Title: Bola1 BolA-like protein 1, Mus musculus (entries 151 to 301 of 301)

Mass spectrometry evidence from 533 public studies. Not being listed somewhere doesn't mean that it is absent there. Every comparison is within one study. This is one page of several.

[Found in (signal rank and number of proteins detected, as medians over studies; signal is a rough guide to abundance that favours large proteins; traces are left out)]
- olfactory bulb	no. 1800 of 2800 (1 study)
- frontal cortex	no. 2300 of 4200 (1 study)
- pre-B cells	no. 2000 of 3100 (1 study)
- spermatogonia	no. 2700 of 5900 (2 studies, 2600 to 2900)
- hippocampal neurons	no. 3200 of 8000 (1 study)
- embryo	no. 2600 of 5400 (2 studies, 2600 to 2700)
- cultured microglia	no. 3000 of 7000 (1 study)
- thalamus	no. 3400 of 8800 (1 study)
- calvarial osteoblasts	no. 2500 of 4800 (1 study)
- tendon	no. 2200 of 3600 (1 study)
- spinal cord stem cell cultures	no. 2600 of 4900 (1 study)
- colon (Mus musculus with Citrobacter rodentium)	no. 2500 of 4700 (1 study)
- pancreatic ductal adenocarcinoma xenograft (Homo sapiens with Mus musculus)	no. 2000 of 2800 (1 study)
- late 1-cell embryo	no. 2700 of 5200 (2 studies)
- colon epithelial cells	no. 3100 of 6800 (3 studies, 3000 to 3300)
- Th2 cells	no. 3100 of 7200 (2 studies, 2900 to 3400)
- NIH-3T3 cells	no. 2700 of 5300 (6 studies, 1500 to 3900)
- back skin	no. 2300 of 3600 (1 study)
- sublingual gland	no. 2300 of 3900 (1 study)
- small intestine	no. 2900 of 6000 (2 studies, 2700 to 3200)
- preCFU-E bone marrow progenitors	no. 2500 of 4400 (1 study)
- spleen B cells	no. 2800 of 5300 (1 study)
- iKras PDAC cells	no. 2700 of 5100 (1 study)
- round spermatids	no. 3000 of 6100 (2 studies)
- intestinal crypts	no. 2500 of 4100 (1 study)
- mixed forebrain culture	no. 2200 of 3300 (1 study)
- alveolar type 2 cells	no. 2400 of 3700 (1 study)
- mammary xenograft tumor (Homo sapiens with Mus musculus)	no. 3500 of 8100 (1 study)
- podocytes	no. 3400 of 7400 (1 study)
- striatum	no. 2900 of 5400 (6 studies, 2100 to 5900)
- liver-recruited macrophages	no. 2700 of 4600 (1 study)
- T cells	no. 3300 of 6800 (2 studies, 2300 to 4300)
- inhibitory forebrain neurons	no. 2500 of 3800 (1 study)
- skin fibroblasts	no. 2900 of 5400 (1 study)
- colon epithelium (Mus musculus with Citrobacter rodentium)	no. 3200 of 6300 (1 study)
- induced regulatory T cells	no. 2500 of 3800 (1 study)
- submandibular gland	no. 2500 of 3900 (1 study)
- activated B cells	no. 3600 of 7800 (2 studies, 3500 to 3700)
- Y1 cells	no. 2400 of 3400 (1 study)
- spermatocytes	no. 3400 of 7000 (1 study)
- Th17 cells	no. 2800 of 4600 (2 studies, 2000 to 3500)
- preMegE bone marrow progenitors	no. 2700 of 4200 (1 study)
- bone marrow monocytes	no. 2700 of 4200 (1 study)
- head	no. 3200 of 5800 (1 study)
- C2C12 myotubes	no. 2600 of 3800 (3 studies, 430 to 3200)
- sciatic nerve	no. 3400 of 6400 (5 studies, 1500 to 3500)
- dorsal root ganglion	no. 4000 of 8800 (2 studies, 3900 to 4100)
- cortico-hippocampal neurons	no. 2700 of 4000 (1 study)
- bone marrow-derived macrophages	no. 3400 of 6300 (5 studies, 2200 to 4500)
- bEnd.3 cells	no. 3200 of 5300 (2 studies, 3000 to 3400)
- testis	no. 3600 of 6600 (6 studies, 2700 to 4800)
- midbrain	no. 3200 of 5100 (1 study)
- forebrain	no. 3900 of 7600 (1 study)
- prefrontal cortex	no. 3400 of 5600 (2 studies, 3200 to 3500)
- somites	no. 3900 of 7500 (1 study)
- fibroblasts	no. 3600 of 6400 (2 studies, 2900 to 4300)
- cortical neurons (Mus musculus with West Nile virus)	no. 3200 of 4800 (1 study)
- calvaria	no. 3100 of 4600 (1 study)
- posterior presomitic mesoderm	no. 4000 of 7400 (1 study)
- spinal cord macrophages	no. 4300 of 8400 (1 study)
- anterior presomitic mesoderm	no. 4100 of 7500 (1 study)
- gastruloids	no. 3400 of 5000 (1 study)
- cancer-associated fibroblasts	no. 3600 of 5500 (1 study)
- pericytes	no. 3500 of 5000 (1 study)
- diaphragm	no. 3900 of 6100 (1 study)
- NSC-34 cells	no. 3900 of 6300 (1 study)
- B cells	no. 4100 of 6800 (2 studies, 3200 to 5100)
- liver sinusoidal endothelial cells	no. 4000 of 6500 (1 study)
- lymph node T cells	no. 4200 of 7000 (1 study)
- thoracic aorta	no. 4600 of 7900 (1 study)
- B16-F10 cells	no. 4400 of 7400 (1 study)
- embryo head	no. 5100 of 7400 (1 study)
- primary neurons	no. 5900 of 9200 (1 study)

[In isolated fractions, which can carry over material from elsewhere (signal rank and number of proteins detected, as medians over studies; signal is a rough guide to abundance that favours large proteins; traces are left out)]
- liver, extracellular matrix	no. 120 of 2800 (1 study)
- MIN6 cells, culture medium	no. 260 of 1100 (1 study)
- primary hepatocytes, culture medium	no. 580 of 2900 (1 study)
- liver, mitochondria	no. 500 of 2000 (1 study)
- heart, mitochondria	no. 600 of 2200 (2 studies, 310 to 900)
- iKras PDAC cells, OOPS organic phase	no. 780 of 2600 (1 study)
- cortical neuron neurites, neurites	no. 1000 of 4500 (1 study)
- bone marrow, membranes	no. 1400 of 8500 (1 study)
- bone marrow, cytoplasm	no. 1300 of 7300 (1 study)
- mesothelial cells, cytosol	no. 1100 of 4200 (1 study)
- small intestinal epithelial cells, membranes	no. 1400 of 6400 (1 study)
- cortical neuron soma, soma	no. 1400 of 5800 (1 study)
- mesothelial cells, membranes	no. 1500 of 6000 (1 study)
- embryonic stem cells, chromatin	no. 1700 of 7900 (1 study)
- kidney, nuclear extract	no. 1800 of 7200 (1 study)
- liver, cytoplasm	no. 1800 of 6600 (1 study)
- hippocampus, cytosol	no. 2200 of 7800 (1 study)
- brain microvessels, microvascular fragments	no. 2400 of 9100 (1 study)
- cerebral cortex, cytosol	no. 2400 of 8200 (1 study)

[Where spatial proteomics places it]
- mitochondrion	cortical neurons, primary neurons, RAW264.7 cells

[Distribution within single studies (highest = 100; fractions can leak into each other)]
- left ventricle 100, right ventricle 85, right atrium 62, left atrium 47
- kidney 100, lung 73, thymus 42, spleen 32
- blastocyst 100, late 2-cell embryo 99, morula 78, 8-cell embryo 69, down to late 1-cell embryo 34
- skeletal muscle 100, muscle-tendon junction 59, tendon 29
- BV-2 cells 100, microglia 55, cultured microglia 8
- liver 100, skeletal muscle 96, heart 89, gonadal adipose tissue 53, down to small intestine 17
- dorsal spinal cord 100, sciatic nerve 76, dorsal root ganglion 60, paw skin 49
- fractions of neural stem cells: cytosol 100, whole 37, nucleus 17
- fractions of 4T1 cells: motile vesicles 100, blebbisomes 36, 2800 g pellet 18, large extracellular vesicles 17, down to small extracellular vesicles 8

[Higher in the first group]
- day 3 vs day 0 of reprogramming, CYLD-deficient — mouse embryonic fibroblasts and early iPSC colonies during reprogramming with Yamanaka factors — 1.9× (n=3)
- 48 h of epiblast-like cell induction vs untreated — mouse embryonic stem cells (E14TG2a) differentiated towards epiblast-like cells — 1.9× (n=4)
- 72 h of epiblast-like cell induction vs untreated — mouse embryonic stem cells (E14TG2a) differentiated towards epiblast-like cells — 1.8× (n=4)
- epiblast-like cells (48 h differentiation) vs naive embryonic stem cells, both wild type — epiblast-like cells differentiated for 48 h from mouse J1 embryonic stem cells vs naive mouse J1 embryonic stem cells cultured in 2i/LIF — 1.6× (n=3)
- Polrmt knockout vs control — Percoll-purified mitochondria from hearts of mice — 2.2× (n=9)
- Tfam knockout vs control — Percoll-purified mitochondria from hearts of mice — 2× (n=2)
- Lrpprc knockout vs control — Percoll-purified mitochondria from hearts of mice — 1.5× (n=3)
- 6-AN/Cys@ZIF-8 (24 h) vs untreated — mouse Hepa1-6 hepatoma cells — 1.7× (n=4)
- LPS (24 h) vs untreated — immortalized mouse macrophages (wild type) — 1.6× (n=3)
- LPS (6 h) vs untreated, in MARCKS knockout cells — immortalized mouse macrophages with CRISPR MARCKS knockout — 1.6× (n=3)
- high-fat diet-induced obesity vs chow-fed control — inguinal white adipose tissue of adult male C57BL/6J mice — 2× (n=5)
- 4 weeks vs 1 week of age — kidney of C57BL/6J mice — 1.7× (n=10)
- Slc33a1 knockout with empty vector vs Slc33a1 cDNA add-back — Slc33a1 knockout KPK mouse lung cancer cells — 1.3× (n=3)
- late 2-cell embryo vs late 1-cell embryo — mouse oocytes and preimplantation embryos — 2.4× (n=3)
- SEKI melanoma xenograft cachexia vs tumour-free controls, males — liver of BALB/c nude mice — 1.3× (n=2)
- liver-specific Lonp1 knockout vs wild type — liver of mice — 2.7× (n=3)
- lean-mouse adipocyte EVs (ultracentrifugation) vs vehicle — SILAC heavy-labelled mouse MIN6 insulinoma cells — 1.6× (n=4)
- obese-mouse adipocyte EVs (ultracentrifugation) vs vehicle — SILAC heavy-labelled mouse MIN6 insulinoma cells — 1.5× (n=4)

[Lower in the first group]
- FOXO inhibitor vs none, both under mTOR inhibitor for 5 days — single pre-implantation mouse embryos — 1.6× (n=4)
- Compound 27 Elovl1 inhibitor (5 days) vs vehicle — cytoplasmic fraction of bone marrow cells from INR leukemic mice co-cultured with bone marrow endothelial cells — 1.5× (n=3)
- Compound 27 Elovl1 inhibitor (7 days) vs vehicle — membrane fraction of bone marrow cells from INR leukemic mice co-cultured with bone marrow endothelial cells — 3× (n=3)
- CD3/CD28 activation for 24 h vs non-stimulated, empty vector — primary CD4+ T cells from mice transduced with an empty vector — 1.5× (n=4)
- ZNG1 mutant vs wild type, both with Beng50 — cultured mouse cells with mutant ZNG1 vs cultured mouse cells with wild-type ZNG1 — 2× (n=4)
- dTAG-V1 (24 h) vs DMSO — ZFP143-FKBP knock-in E14 mouse embryonic stem cells — 2.8× (n=4)
- day 4 neutrophils vs day 0 progenitors, control cells — neutrophils differentiated from mouse Hoxb8 cells for 4 days vs mouse Hoxb8 cell-derived progenitors, before differentiation — 5.5× (n=3)
- postnatal day 15 vs day 10 — oocytes isolated from mouse ovaries — 2.7× (n=6)
- 24 h 2D culture of primary hepatocytes vs whole liver — primary hepatocytes isolated from liver of adult male C57BL/6NTac mice and 2D-cultured vs liver of adult male C57BL/6NTac mice — 2.2× (n=8)
- DMXAA (4 h) vs DMSO — serum-free conditioned medium of mouse RAW264.7 macrophage cells — 2× (n=3)
- Pkp2 conditional knockout vs control — right ventricle of mice — 1.4× (n=5)
- zygotene vs leptotene spermatocytes — sorted male germ cells from mouse testis — 3.1× (n=3)
- 4 weeks vs 1 week of age — spleen of C57BL/6J mice — 1.6× (n=10)

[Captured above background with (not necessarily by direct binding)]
- PSD95 intrabody-TurboID vs control TurboID, AppNL-G-F mice, 6 months — biotinylated proteins captured from hippocampal CA1 pyramidal neurons of mice — quantified only in APP 6m PSD95 (n=4)

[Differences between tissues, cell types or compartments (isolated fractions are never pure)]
- MoVes vs small EVs — extracellular vesicles from mouse 4T1 breast cancer cells — 14× higher (n=3)
- MoVes vs large EVs — extracellular vesicles from mouse 4T1 breast cancer cells — 5.2× higher (n=3)
- dorsal spinal cord vs dorsal root ganglia — Mus musculus — 1.7× higher (n=6)
- kidney vs liver, ZT4 — Mus musculus nuclear extract — 2.1× higher (n=3)
- kidney vs liver, ZT7 — Mus musculus nuclear extract — 1.8× higher (n=3)
- left atrium vs left ventricle — heart tissue of mice — 2× lower (n=3)
- lung vs kidney — Mus musculus — 1.6× lower (n=3)
- nucleus vs cytosol — mouse neural stem cells — 5.7× lower (n=4)
- tendon vs central muscle — soleus muscle of mice, dissected into parts — 3.1× lower (n=4)

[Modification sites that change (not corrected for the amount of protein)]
- S123 phosphorylation (Q9D8S9): p38a deletion (4-hydroxytamoxifen) vs ethanol vehicle — mouse mammary tumour cells with a conditional p38a (Mapk14) allele, SILAC-labelled cultures, phosphopeptide-enriched — 1.5× higher (n=7)
- S23 phosphorylation (Q9D8S9): long-acting glucagon analogue vs vehicle, chow diet — liver of mice — 3.2× higher (n=4)
- S23 phosphorylation (Q9D8S9): compound 258 (30 min) vs vehicle (30 min) — muscle bundles of mice — 5.8× higher (n=5)
- S26 phosphorylation (Q9D8S9): dexamethasone vs untreated, both unstimulated — mouse 3T3-L1 adipocytes differentiated in culture — 1.9× higher (n=4)
- S81 phosphorylation (Q9D8S9): enalapril and metoprolol vs saline, in sham-operated mice — left ventricle tissue of adult mice — 2× higher (n=6)
- S81 phosphorylation (Q9D8S9): long-acting glucagon analogue vs vehicle, chow diet — liver of mice — 2.8× lower (n=4)
- S81 phosphorylation (Q9D8S9): 32 °C vs 37 °C, both in 350 mOsm/l medium — quiescent primary lung fibroblasts from mice, grown to confluence in culture — 1.7× higher (n=2)
- S81 phosphorylation (Q9D8S9): compound 258 (2 h) vs vehicle (2 h) — muscle bundles of mice — 2.1× lower (n=5)